Title: Rhizobium favelukesii phbA (Acetyl-CoA C-acetyltransferase)

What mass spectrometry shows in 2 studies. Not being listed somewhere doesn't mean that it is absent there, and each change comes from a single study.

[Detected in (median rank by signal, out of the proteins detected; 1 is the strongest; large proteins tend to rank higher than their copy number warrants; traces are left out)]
  cultured cells [rank 130 of 3300 (1 study)]

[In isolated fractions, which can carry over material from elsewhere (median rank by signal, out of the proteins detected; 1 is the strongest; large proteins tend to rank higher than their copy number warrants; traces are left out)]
  cultured cells, cytosol [rank 46 of 1800 (1 study)]
  cultured cells, membranes [rank 460 of 2800 (1 study)]